== Canis lupus ERLIN1 (ER lipid raft associated 1) ==

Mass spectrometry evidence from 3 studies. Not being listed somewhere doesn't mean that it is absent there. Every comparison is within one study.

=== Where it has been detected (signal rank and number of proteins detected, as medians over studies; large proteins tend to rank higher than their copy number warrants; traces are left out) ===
- endothelial colony-forming cells: no. 2500 of 7200 (1 study)

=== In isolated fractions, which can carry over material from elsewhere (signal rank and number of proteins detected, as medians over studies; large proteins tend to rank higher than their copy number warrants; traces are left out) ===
- cecum, mucus: no. 460 of 2700 (1 study)
- distal colon, mucus: no. 550 of 3600 (1 study)
- proximal colon, mucus: no. 530 of 3200 (1 study)
- ileum, mucus: no. 580 of 3100 (1 study)
- duodenum, mucus: no. 760 of 3300 (1 study)
- jejunum, mucus: no. 830 of 3500 (1 study)

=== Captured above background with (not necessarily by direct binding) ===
- streptavidin pull-downs from canine MDCK cells stably expressing OSBP-TurboID-HA vs streptavidin pull-downs from wild-type canine MDCK cells without TurboID; OSBP-TurboID vs wild-type cells without TurboID: quantified only in DMSO (n=3)